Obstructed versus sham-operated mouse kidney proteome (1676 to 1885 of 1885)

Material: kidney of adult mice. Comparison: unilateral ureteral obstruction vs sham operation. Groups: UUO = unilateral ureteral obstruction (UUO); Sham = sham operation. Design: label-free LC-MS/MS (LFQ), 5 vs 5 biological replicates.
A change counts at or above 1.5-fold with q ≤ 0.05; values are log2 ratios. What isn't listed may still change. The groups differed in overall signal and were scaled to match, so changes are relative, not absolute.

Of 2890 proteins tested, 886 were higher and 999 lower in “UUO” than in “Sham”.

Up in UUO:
Hrg (Histidine-rich glycoprotein) [Q9ESB3]: +0.7, 5/5 agree; Sugt1 (Protein SGT1 homolog) [Q9CX34]: +0.7, 4/5 agree; Srm (Spermidine synthase) [Q64674]: +0.7, 5/5 agree; Hpcal1 (Hippocalcin-like protein 1) [P62748]: +0.7, 5/5 agree; Kpna4 (Importin subunit alpha-3) [O35343]: +0.7, 5/5 agree; Ptms (Parathymosin) [Q9D0J8]: +0.7, 5/5 agree; Stxbp3 (Syntaxin-binding protein 3) [Q60770]: +0.7, 5/5 agree; Pon2 (Serum paraoxonase/arylesterase 2) [Q62086]: +0.7, 5/5 agree; Stk25 (Serine/threonine-protein kinase 25) [Q9Z2W1]: +0.7, 4/4 agree; Myl12b (Myosin regulatory light chain 12B) [Q3THE2]: +0.7, 5/5 agree; Purb (Transcriptional regulator protein Pur-beta) [O35295]: +0.7, 5/5 agree; Map2k3/Map2k6 (Dual specificity mitogen-activated protein kinase kinase 3) [O09110]: +0.7, 3/3 agree; Lta4h (Leukotriene A-4 hydrolase) [P24527]: +0.7, 5/5 agree; Man2c1 (Alpha-mannosidase 2C1) [Q91W89]: +0.7, 5/5 agree; Fcgrt (IgG receptor FcRn large subunit p51) [Q61559]: +0.7, 5/5 agree; Glyr1 (Cytokine-like nuclear factor N-PAC) [Q922P9]: +0.7, 5/5 agree; Cars1 (Cysteine--tRNA ligase, cytoplasmic) [Q9ER72]: +0.7, 4/4 agree; Rpl29 (Large ribosomal subunit protein eL29) [P47915]: +0.7, 5/5 agree; Dstn (Destrin) [Q9R0P5]: +0.7, 5/5 agree; Erh (Enhancer of rudimentary homolog) [P84089]: +0.7, 5/5 agree.
Epcam (Epithelial cell adhesion molecule) [Q99JW5]: +0.7, 5/5 agree; Zyx (Zyxin) [Q62523]: +0.7, 5/5 agree; Psme3 (Proteasome activator complex subunit 3) [P61290]: +0.7, 5/5 agree; Spcs3 (Signal peptidase complex subunit 3) [Q6ZWQ7]: +0.7, 5/5 agree; Pdia6 (Protein disulfide-isomerase A6) [Q922R8]: +0.7, 5/5 agree; Seh1l (Nucleoporin SEH1) [Q8R2U0]: +0.7, 5/5 agree; Nploc4 (Nuclear protein localization protein 4 homolog) [P60670]: +0.7, 5/5 agree; Ran (GTP-binding nuclear protein Ran) [P62827]: +0.7, 5/5 agree; Dhx9 (ATP-dependent RNA helicase A) [O70133]: +0.7, 5/5 agree; 3110052M02Rik (Zinc finger protein 431) [E9PUT0]: +0.7, 5/5 agree; Aimp1 (Aminoacyl tRNA synthase complex-interacting multifunctional protein 1) [P31230]: +0.7, 5/5 agree; Capza2 (F-actin-capping protein subunit alpha-2) [P47754]: +0.7, 5/5 agree; Ywhaq (14-3-3 protein theta) [P68254]: +0.7, 5/5 agree; Psma3 (Proteasome subunit alpha type-3) [O70435]: +0.7, 5/5 agree; Tor1b (Torsin-1B) [Q9ER41]: +0.7, 4/4 agree; Dbnl (Drebrin-like protein) [Q62418]: +0.7, 5/5 agree; Wars1 (Tryptophan--tRNA ligase, cytoplasmic) [P32921]: +0.7, 5/5 agree; Pdia4 (Protein disulfide-isomerase A4) [P08003]: +0.7, 5/5 agree; Nutf2 (Nuclear transport factor 2) [P61971]: +0.7, 5/5 agree; Eif6 (Eukaryotic translation initiation factor 6) [O55135]: +0.7, 5/5 agree.
Hsp90b1 (Endoplasmin) [P08113]: +0.7, 5/5 agree; Ppp1ca (Serine/threonine-protein phosphatase PP1-alpha catalytic subunit) [P62137]: +0.7, 5/5 agree; Flnb (Filamin-B) [Q80X90]: +0.6, 5/5 agree; Vars1 (Valine--tRNA ligase) [Q9Z1Q9]: +0.6, 5/5 agree; Lamp1 (Lysosome-associated membrane glycoprotein 1) [P11438]: +0.6, 5/5 agree; Arhgdia (Rho GDP-dissociation inhibitor 1) [Q99PT1]: +0.6, 5/5 agree; Aip (AH receptor-interacting protein) [O08915]: +0.6, 4/5 agree; Hnrnpa2b1 (Heterogeneous nuclear ribonucleoproteins A2/B1) [O88569]: +0.6, 5/5 agree; Cpq (Carboxypeptidase Q) [Q9WVJ3]: +0.6, 5/5 agree; Anxa7 (Annexin A7) [Q07076]: +0.6, 5/5 agree; Rcc1 (Regulator of chromosome condensation) [Q8VE37]: +0.6, 5/5 agree; Snu13 (NHP2-like protein 1) [Q9D0T1]: +0.6, 5/5 agree; Flot2 (Flotillin-2) [Q60634]: +0.6, 5/5 agree; Hspa1a/Hspa1b (Heat shock 70 kDa protein 1A) [Q61696]: +0.6, 5/5 agree; Uba3 (NEDD8-activating enzyme E1 catalytic subunit) [Q8C878]: +0.6, 5/5 agree; Ppp1cb (Serine/threonine-protein phosphatase PP1-beta catalytic subunit) [P62141]: +0.6, 5/5 agree; Luc7l3 (Luc7-like protein 3) [Q5SUF2]: +0.6, 5/5 agree; Ddx5 (Probable ATP-dependent RNA helicase DDX5) [Q61656]: +0.6, 5/5 agree; Glb1l (Beta-galactosidase-1-like protein) [Q8VC60]: +0.6, 5/5 agree; Bzw1 (eIF5-mimic protein 2) [Q9CQC6]: +0.6, 4/5 agree.
Clta (Clathrin light chain A) [O08585]: +0.6, 5/5 agree; Rps27 (Small ribosomal subunit protein eS27) [Q6ZWU9]: +0.6, 5/5 agree; Vps45 (Vacuolar protein sorting-associated protein 45) [P97390]: +0.6, 5/5 agree; Cdc42 (Cell division control protein 42 homolog) [P60766]: +0.6, 5/5 agree; Stx12 (Syntaxin-12) [Q9ER00]: +0.6, 5/5 agree; Cdc73 (Parafibromin) [Q8JZM7]: +0.6, 5/5 agree; Arf4 (ADP-ribosylation factor 4) [P61750]: +0.6, 5/5 agree.

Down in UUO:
Gsr (Glutathione reductase, mitochondrial) [P47791]: -1.1, 5/5 agree; Vamp8 (Vesicle-associated membrane protein 8) [O70404]: -1.1, 5/5 agree; Dnajc13 (DnaJ heat shock protein family (Hsp40) member C13) [G3X922]: -1.0, 5/5 agree; Acat2 (Acetyl-CoA acetyltransferase, cytosolic) [Q8CAY6]: -1.0, 5/5 agree; Snx7 (Sorting nexin-7) [Q9CY18]: -1.0, 4/4 agree; Pi4ka (Phosphatidylinositol 4-kinase alpha) [E9Q3L2]: -1.0, 4/4 agree; Nomo1 (BOS complex subunit NOMO1) [Q6GQT9]: -1.0, 5/5 agree; Mgst3 (Glutathione S-transferase 3, mitochondrial) [Q9CPU4]: -1.0, 5/5 agree; Dera (Deoxyribose-phosphate aldolase) [Q91YP3]: -1.0, 5/5 agree; Syne1 (Nesprin-1) [Q6ZWR6]: -1.0, 5/5 agree; Mrps27 (Small ribosomal subunit protein mS27) [Q8BK72]: -1.0, 5/5 agree; Fhl1 (Four and a half LIM domains protein 1) [P97447]: -1.0, 5/5 agree; Nme2 (Nucleoside diphosphate kinase B) [Q01768]: -1.0, 5/5 agree; Slirp (SRA stem-loop-interacting RNA-binding protein, mitochondrial) [Q9D8T7]: -1.0, 5/5 agree; Xpnpep3 (Xaa-Pro aminopeptidase 3) [B7ZMP1]: -1.0, 3/3 agree; Hsph1 (Heat shock protein 105 kDa) [Q61699]: -1.0, 5/5 agree; Tmco1 (Calcium load-activated calcium channel) [Q921L3]: -1.0, 4/4 agree; Coq6 (Ubiquinone biosynthesis monooxygenase COQ6, mitochondrial) [Q8R1S0]: -1.0, 4/4 agree; Ckmt1 (Creatine kinase U-type, mitochondrial) [P30275]: -1.0, 5/5 agree; Atp6v1g3 (V-type proton ATPase subunit G 3) [Q8BMC1]: -1.0, 5/5 agree; Xpnpep1 (Xaa-Pro aminopeptidase 1) [Q6P1B1]: -1.0, 5/5 agree; Eea1 (Early endosome antigen 1) [Q8BL66]: -1.0, 5/5 agree.
Arsb (Arylsulfatase B) [P50429]: -1.0, 5/5 agree; Pycr3 (Pyrroline-5-carboxylate reductase 3) [Q9DCC4]: -1.0, 5/5 agree; Ehd1 (EH domain-containing protein 1) [Q9WVK4]: -1.0, 5/5 agree; Hacd2 (Very-long-chain (3R)-3-hydroxyacyl-CoA dehydratase 2) [Q9D3B1]: -1.0, 5/5 agree; Ugt1a6 (UDP-glucuronosyltransferase 1A6) [Q64435]: -1.0, 5/5 agree; Park7 (Parkinson disease protein 7 homolog) [Q99LX0]: -1.0, 5/5 agree; Fam162a (Protein FAM162A) [Q9D6U8]: -1.0, 5/5 agree; Slc25a17 (Peroxisomal membrane protein PMP34) [O70579]: -1.0, 2/2 agree; Apmap (Adipocyte plasma membrane-associated protein) [Q9D7N9]: -1.0, 5/5 agree; Rabgap1l (Rab GTPase-activating protein 1-like) [A6H6A9]: -0.9, 4/4 agree; Neu1 (Sialidase-1) [O35657]: -0.9, 5/5 agree; Mrpl23 (Large ribosomal subunit protein uL23m) [O35972]: -0.9, 4/4 agree; Prdx6 (Peroxiredoxin-6) [O08709]: -0.9, 5/5 agree; Dnaja1 (DnaJ homolog subfamily A member 1) [P63037]: -0.9, 5/5 agree; Sec24a (Protein transport protein Sec24A) [Q3U2P1]: -0.9, 5/5 agree; Glrx5 (Glutaredoxin-related protein 5, mitochondrial) [Q80Y14]: -0.9, 5/5 agree; Naxe (NAD(P)H-hydrate epimerase) [Q8K4Z3]: -0.9, 5/5 agree; Atp6v1c2 (V-type proton ATPase subunit C 2) [Q99L60]: -0.9, 4/4 agree; Vdac2 (Non-selective voltage-gated ion channel VDAC2) [Q60930]: -0.9, 5/5 agree; Idh1 (Isocitrate dehydrogenase [NADP] cytoplasmic) [O88844]: -0.9, 5/5 agree; Tecr (Very-long-chain enoyl-CoA reductase) [Q9CY27]: -0.9, 5/5 agree; Ca5b (Carbonic anhydrase 5B, mitochondrial) [Q9QZA0]: -0.9, 2/2 agree.
Stx3 (Syntaxin-3) [Q64704]: -0.9, 3/3 agree; Mif (Macrophage migration inhibitory factor) [P34884]: -0.9, 5/5 agree; Gsta1/Gsta2 (Glutathione S-transferase A1) [P13745]: -0.9, 5/5 agree; Timm23 (Mitochondrial import inner membrane translocase subunit Tim23) [Q9WTQ8]: -0.9, 3/3 agree; Tomm7 (Mitochondrial import receptor subunit TOM7 homolog) [Q9D173]: -0.9, 3/3 agree; Cndp2 (Cytosolic non-specific dipeptidase) [Q9D1A2]: -0.9, 5/5 agree; Csde1 (Cold shock domain-containing protein E1) [Q91W50]: -0.9, 5/5 agree; Prorsd1 (Prolyl-tRNA synthetase associated domain-containing protein 1) [Q9D820]: -0.9, 3/3 agree; Mtrex (Exosome RNA helicase MTR4) [Q9CZU3]: -0.9, 5/5 agree; Ezr (Ezrin) [P26040]: -0.9, 5/5 agree; Renbp (N-acylglucosamine 2-epimerase) [P82343]: -0.9, 4/4 agree; Tmed4 (Transmembrane emp24 domain-containing protein 4) [Q8R1V4]: -0.8, 5/5 agree; Pebp1 (Phosphatidylethanolamine-binding protein 1) [P70296]: -0.8, 5/5 agree; Glmp (Glycosylated lysosomal membrane protein) [Q9JHJ3]: -0.8, 2/2 agree; Sypl1 (Synaptophysin like 1) [D6RFU9]: -0.8, 5/5 agree; Coq8b (Atypical kinase COQ8B, mitochondrial) [Q566J8]: -0.8, 5/5 agree; Galnt1 (Polypeptide N-acetylgalactosaminyltransferase 1) [O08912]: -0.8, 3/3 agree; Psat1 (Phosphoserine aminotransferase) [Q99K85]: -0.8, 3/3 agree; Gapdh (Glyceraldehyde-3-phosphate dehydrogenase) [P16858]: -0.8, 5/5 agree; Nfu1 (NFU1 iron-sulfur cluster scaffold homolog, mitochondrial) [Q9QZ23]: -0.8, 4/4 agree; Rdh10 (Retinol dehydrogenase 10) [Q8VCH7]: -0.8, 5/5 agree; Mfn1 (Mitofusin-1) [Q811U4]: -0.8, 2/2 agree.
Hspa4l (Heat shock 70 kDa protein 4L) [P48722]: -0.8, 5/5 agree; Arhgef16 (Rho guanine nucleotide exchange factor 16) [Q3U5C8]: -0.8, 2/2 agree; Emc7 (Endoplasmic reticulum membrane protein complex subunit 7) [Q9EP72]: -0.8, 4/5 agree; Gnai3 (Guanine nucleotide-binding protein G(i) subunit alpha-3) [Q9DC51]: -0.8, 5/5 agree; Prdx1 (Peroxiredoxin-1) [P35700]: -0.8, 5/5 agree; Mindy1 (Ubiquitin carboxyl-terminal hydrolase MINDY-1) [Q76LS9]: -0.8, 2/2 agree; Dbi (Acyl-CoA-binding protein) [P31786]: -0.8, 5/5 agree; Pgp (Glycerol-3-phosphate phosphatase) [Q8CHP8]: -0.8, 5/5 agree; Ldhb (L-lactate dehydrogenase B chain) [P16125]: -0.8, 5/5 agree; Stoml2 (Stomatin-like protein 2, mitochondrial) [Q99JB2]: -0.8, 5/5 agree; Cmpk1 (UMP-CMP kinase) [Q9DBP5]: -0.8, 5/5 agree; Atl2 (Atlastin-2) [Q6PA06]: -0.8, 3/3 agree; Slc43a2 (Large neutral amino acids transporter small subunit 4) [Q8CGA3]: -0.8, 5/5 agree; Snx1 (Sorting nexin-1) [Q9WV80]: -0.8, 5/5 agree; Lpcat3 (Lysophospholipid acyltransferase 5) [Q91V01]: -0.8, 5/5 agree; Clcc1 (Chloride channel CLIC-like protein 1) [Q99LI2]: -0.8, 2/2 agree; Dpep1 (Dipeptidase 1) [P31428]: -0.8, 5/5 agree; Tnfaip8 (Tumor necrosis factor alpha-induced protein 8) [Q921Z5]: -0.8, 4/4 agree; Snap23 (Synaptosomal-associated protein 23) [O09044]: -0.8, 5/5 agree; Brk1 (Protein BRICK1) [Q91VR8]: -0.8, 4/4 agree; Atp6v1b1 (V-type proton ATPase subunit B, kidney isoform) [Q91YH6]: -0.8, 5/5 agree; Myo5b (Unconventional myosin-Vb) [P21271]: -0.8, 3/3 agree.
Alad (Delta-aminolevulinic acid dehydratase) [P10518]: -0.7, 5/5 agree; Comtd1 (Catechol O-methyltransferase domain-containing protein 1) [Q8BIG7]: -0.7, 4/4 agree; Clic4 (Chloride intracellular channel protein 4) [Q9QYB1]: -0.7, 5/5 agree; Dhrs3 (Short-chain dehydrogenase/reductase 3) [O88876]: -0.7, 2/2 agree; Mrpl20 (Large ribosomal subunit protein bL20m) [Q9CQL4]: -0.7, 2/2 agree; Hint1 (Adenosine 5'-monophosphoramidase HINT1) [P70349]: -0.7, 5/5 agree; Gng12 (Guanine nucleotide-binding protein G(I)/G(S)/G(O) subunit gamma-12) [Q9DAS9]: -0.7, 5/5 agree; Ncln (BOS complex subunit NCLN) [Q8VCM8]: -0.7, 5/5 agree; Prps2 (Ribose-phosphate pyrophosphokinase 2) [Q9CS42]: -0.7, 5/5 agree; Tmem33 (Transmembrane protein 33) [Q9CR67]: -0.7, 5/5 agree; Pgam1 (Phosphoglycerate mutase 1) [Q9DBJ1]: -0.7, 5/5 agree; Mat2a (S-adenosylmethionine synthase isoform type-2) [Q3THS6]: -0.7, 5/5 agree; Skic3 (Superkiller complex protein 3) [F8VPK0]: -0.7, 5/5 agree; Comt (Catechol O-methyltransferase) [O88587]: -0.7, 5/5 agree; Nme1 (Nucleoside diphosphate kinase A) [P15532]: -0.7, 5/5 agree; Gpi (Glucose-6-phosphate isomerase) [P06745]: -0.7, 5/5 agree; Rala (Ras-related protein Ral-A) [P63321]: -0.7, 5/5 agree; Arfgef1 (Brefeldin A-inhibited guanine nucleotide-exchange protein 1) [G3X9K3]: -0.7, 5/5 agree; Fis1 (Mitochondrial fission 1 protein) [Q9CQ92]: -0.7, 5/5 agree; Pts (6-pyruvoyl tetrahydrobiopterin synthase) [Q9R1Z7]: -0.7, 4/4 agree; Ugt2b38 (glucuronosyltransferase) [Q91WH2]: -0.7, 5/5 agree; Npepl1 (Probable aminopeptidase NPEPL1) [Q6NSR8]: -0.7, 5/5 agree.
Lrrc1 (Leucine-rich repeat-containing protein 1) [Q80VQ1]: -0.7, 4/4 agree; Aldh16a1 (Aldehyde dehydrogenase family 16 member A1) [Q571I9]: -0.7, 5/5 agree; Rtn1 (Reticulon-1) [Q8K0T0]: -0.7, 5/5 agree; Plvap (Plasmalemma vesicle-associated protein) [Q91VC4]: -0.7, 5/5 agree; Adk (Adenosine kinase) [P55264]: -0.7, 5/5 agree; Eno1 (Alpha-enolase) [P17182]: -0.7, 5/5 agree; Nampt (Nicotinamide phosphoribosyltransferase) [Q99KQ4]: -0.7, 5/5 agree; Gpx1 (Glutathione peroxidase 1) [P11352]: -0.7, 5/5 agree; Snx4 (Sorting nexin-4) [Q91YJ2]: -0.7, 5/5 agree; Rab5c (Ras-related protein Rab-5C) [P35278]: -0.7, 5/5 agree; Dpp4 (Dipeptidyl peptidase 4) [P28843]: -0.7, 5/5 agree; Mtmr12 (Myotubularin-related protein 12) [Q80TA6]: -0.7, 2/2 agree; Eif4a2 (Eukaryotic initiation factor 4A-II) [P10630]: -0.7, 5/5 agree; Dbp (D site-binding protein) [Q60925]: -0.7, 4/5 agree; Chchd2 (Coiled-coil-helix-coiled-coil-helix domain-containing protein 2) [Q9D1L0]: -0.6, 5/5 agree; Exoc3l2 (Exocyst complex component 3-like 2) [D3YUP5]: -0.6, 2/2 agree; Pfkm (ATP-dependent 6-phosphofructokinase, muscle type) [P47857]: -0.6, 5/5 agree; Ilvbl (2-hydroxyacyl-CoA lyase 2) [Q8BU33]: -0.6, 5/5 agree; Ube3a (Ubiquitin-protein ligase E3A) [O08759]: -0.6, 5/5 agree; Ca2 (Carbonic anhydrase 2) [P00920]: -0.6, 5/5 agree; Hsd11b1 (11-beta-hydroxysteroid dehydrogenase 1) [P50172]: -0.6, 5/5 agree; Rab1b (Ras-related protein Rab-1B) [Q9D1G1]: -0.6, 5/5 agree.
Blvra (Biliverdin reductase A) [Q9CY64]: -0.6, 5/5 agree; Mvd (Diphosphomevalonate decarboxylase) [Q99JF5]: -0.6, 3/3 agree; Hba-a1 (Alpha globin 1) [Q91VB8]: -0.6, 4/5 agree; Pabpc4 (Polyadenylate-binding protein) [Q91YZ8]: -0.6, 5/5 agree; Klc4 (Kinesin light chain 4) [Q9DBS5]: -0.6, 5/5 agree; Gbe1 (1,4-alpha-glucan-branching enzyme) [Q9D6Y9]: -0.6, 5/5 agree; Rab18 (Ras-related protein Rab-18) [P35293]: -0.6, 5/5 agree; Ap1s1 (AP-1 complex subunit sigma-1A) [P61967]: -0.6, 3/3 agree; Vdac3 (Non-selective voltage-gated ion channel VDAC3) [Q60931]: -0.6, 5/5 agree; Mydgf (Myeloid-derived growth factor) [Q9CPT4]: -0.6, 5/5 agree; Paics (Bifunctional phosphoribosylaminoimidazole carboxylase/phosphoribosylaminoimidazole succinocarboxamide synthetase) [Q9DCL9]: -0.6, 5/5 agree.